**SLAMF7 (SLAM family member 7), Homo sapiens [Q9NQ25]**

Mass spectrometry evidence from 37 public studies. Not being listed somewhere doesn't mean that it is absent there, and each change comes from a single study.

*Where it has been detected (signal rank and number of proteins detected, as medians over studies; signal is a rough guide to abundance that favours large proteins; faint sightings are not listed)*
monocyte-derived macrophages	no. 850 of 4300 (5 studies, 190 to 3500)
RC-K8 cells	no. 2000 of 7800 (1 study)
iPSC-derived macrophages	no. 1700 of 5300 (1 study)
NCI-H929 cells	no. 2200 of 8500 (1 study)
mature monocyte-derived dendritic cells	no. 1500 of 3800 (1 study)
AMO-1 cells	no. 1900 of 5300 (1 study)
monocyte-derived mature dendritic cells	no. 1700 of 3900 (1 study)
mature monocyte-derived dendritic cells (Homo sapiens with human herpesvirus 2)	no. 1700 of 3800 (1 study)
MM.1S cells	no. 2200 of 5400 (5 studies, 2100 to 3500)
monocyte-derived mature dendritic cells (Homo sapiens with Human alphaherpesvirus 2)	no. 2000 of 3900 (1 study)
mature monocyte-derived dendritic cells (Homo sapiens with human herpesvirus 1)	no. 2400 of 3800 (1 study)
monocyte-derived mature dendritic cells (Homo sapiens with Human alphaherpesvirus 1)	no. 2600 of 3900 (1 study)
bone marrow plasma cells	no. 3200 of 5900 (1 study)
SK-MEL-28 cells	no. 5200 of 11000 (1 study)
THP-1 macrophages (Homo sapiens with Vaccinia virus)	no. 4500 of 7200 (1 study)
SK-MEL-2 cells	no. 4800 of 8000 (1 study)
OPM-2 cells	no. 5300 of 8100 (1 study)
JJN-3 cells	no. 5500 of 8400 (1 study)

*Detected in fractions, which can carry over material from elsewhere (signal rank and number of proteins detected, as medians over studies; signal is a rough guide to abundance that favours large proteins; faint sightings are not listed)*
plasma cells, cell surface	no. 93 of 3500 (1 study)
L363 cells, cell surface	no. 110 of 3000 (1 study)
myeloma plasma cells, cell surface	no. 110 of 2000 (1 study)
MM.1S cells, cell surface	no. 140 of 2900 (1 study)
myeloma cell lines, cell surface	no. 100 of 850 (1 study)
EBV B lymphoblastoid cells, cell surface	no. 210 of 2700 (1 study)
CD138+ myeloma plasma cells, cell surface	no. 78 of 330 (1 study)
AMO-1 cells, cell surface	no. 250 of 2600 (3 studies, 180 to 330)
ARH-77 cells, cell surface	no. 450 of 2500 (1 study)

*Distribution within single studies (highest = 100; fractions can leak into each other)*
EBV B lymphoblastoid cells cell surface 100
TALL-104 cells 100, COG-LL-356h cells 84, CCRF-SB cells 58, LC4-1 cells 14, down to ALL-SIL cells 3

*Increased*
EBV infection (28 days) vs uninfected [primary B cells isolated from human peripheral blood and cultured]: 2.4-fold (n=3)
IFNα2a vs untreated [cell surface-enriched proteins from primary human CD14+ monocytes cultured overnight]: 4-fold (n=5)
Torin plus ATR inhibitor vs Torin alone [cultured human cells (FamC set)]: 5.4-fold (n=4)
STM METTL3 inhibitor vs DMSO [cultured human cells]: 2.2-fold (n=4)
elesclomol with CuCl2 vs vehicle (DMSO) [human HT-1080 fibrosarcoma cells]: 1.4-fold (n=3)
IFNγ plus LPS (48 h) vs untreated [macrophages differentiated from human induced pluripotent stem cells]: quantified only in M1 IFNγ+LPS (n=3)
IFNγ plus LPS vs IL-4 (48 h) [macrophages differentiated from human induced pluripotent stem cells]: quantified only in M1 IFNγ+LPS (n=3)
LPS (6 h) vs unstimulated [human iPSC-derived macrophages (KOLF2 line) differentiated in culture]: 22-fold (n=3)
stimulation (anti-CD3/CD28, IL-12, IL-18, 18 h) vs IL-2 only [IL-2 expanded human MAIT cells isolated from blood and cultured]: 1.5-fold (n=4)
palbociclib (7 days) vs DMSO, in serum-containing medium [human MDA-MB-231 breast cancer cells]: 4.1-fold (n=2)
palbociclib (7 days) vs DMSO, serum-free medium for the last 24 h [human MDA-MB-231 breast cancer cells]: 2.5-fold (n=3)
IFNα2a vs untreated [cell surface-enriched proteins from primary human pan-monocytes cultured overnight]: 2.7-fold (n=2)
LPS (100 ng/ml, 4 h) vs unstimulated [CD14+ monocytes purified from human peripheral blood and cultured 4 h in RPMI with 5% FCS]: quantified only in TRAPS LPS (n=5)
M1 polarization (LPS + IFN-gamma) vs M2 polarization (IL-4 + IL-13) [in vitro polarized macrophages derived from blood monocytes of healthy donors]: 89-fold (n=3)
CDS2 knockout vs control sgRNA [human SK-MEL-2 melanoma cells]: 1.9-fold (n=4)
MVA infection (12 h) vs mock-infected (12 h) [PMA-differentiated human THP-1 macrophages]: 3.4-fold (n=2)
MVA infection with cytosine arabinoside (12 h) vs mock-infected (12 h) [PMA-differentiated human THP-1 macrophages]: 4-fold (n=2)
heat-inactivated MVA (12 h) vs mock-infected (12 h) [PMA-differentiated human THP-1 macrophages]: 4.7-fold (n=2)
LPS + IFNγ (48 h) vs PBS control [PMA-differentiated human THP-1 macrophages]: 22-fold (n=4)

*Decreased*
Torin vs DMSO [cultured human cells (FamC set)]: 1.5-fold (n=4)
Torin plus CK2 inhibitor vs Torin alone [cultured human cells (FamC set)]: 1.8-fold (n=4)
dexamethasone vs solvent control [human MM1.S multiple myeloma cells]: 1.7-fold (n=4)
dexamethasone plus spironolactone 10 µM vs solvent control [human MM1.S multiple myeloma cells]: 2.5-fold (n=4)
M2a (M-CSF, then IL-4 and IL-13) vs M1 (GM-CSF, then LPS and IFN-γ) [primary human monocyte-derived macrophages differentiated in vitro from blood CD14+ monocytes]: quantified only in M1 (n=4)
M2c (M-CSF, then IL-10) vs M1 (GM-CSF, then LPS and IFN-γ) [primary human monocyte-derived macrophages differentiated in vitro from blood CD14+ monocytes]: quantified only in M1 (n=4)
2-bromopalmitate vs DMSO vehicle [PMA-differentiated human THP-1 macrophages stimulated with LPS and IFNγ for 3 h]: 2.3-fold (n=3)

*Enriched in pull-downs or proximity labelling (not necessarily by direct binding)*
galectin-9 IP vs isotype IgG IP [anti-galectin-9 immunoprecipitates from human monocyte-derived dendritic cells vs anti-IgG isotype control immunoprecipitates from human monocyte-derived dendritic cells]: quantified only in Gal9 IP (n=3)

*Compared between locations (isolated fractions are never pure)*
nucleus vs cytosol, resting cells [Homo sapiens CD4+ T cells]: 3.4-fold higher (n=3)
RS4;11 B-ALL cells vs EBV B lymphoblastoid cells [Homo sapiens cell surface]: quantified only in EBV B cells (n=3)

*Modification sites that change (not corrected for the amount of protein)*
K262 GlyGly(K) remnant of ubiquitin and ISG15 conjugation (Q9NQ25): ISG15 knockdown vs control [lipid droplets isolated from oleic acid-treated, Mycobacterium tuberculosis-infected human THP-1 macrophages]: 1.8-fold lower (n=3)
Y284 tyrosine phosphorylation (Q9NQ25): CSK inhibitor (120 min) vs DMSO [human HBL1 B-cell lymphoma cells]: 1.7-fold lower (n=3)
Y304 tyrosine phosphorylation (Q9NQ25): CSK inhibitor (120 min) vs DMSO [human HBL1 B-cell lymphoma cells]: 2.5-fold lower (n=3)
Y304 tyrosine phosphorylation (Q9NQ25): 3-IB-PP1 (15 min) vs DMSO [human TMD8 B-cell lymphoma cells expressing analog-sensitive CSK-T266G]: 2.2-fold higher (n=2)
Y304 tyrosine phosphorylation (Q9NQ25): 3-IB-PP1 (120 min) vs DMSO [human TMD8 B-cell lymphoma cells expressing analog-sensitive CSK-T266G]: 1.6-fold higher (n=2)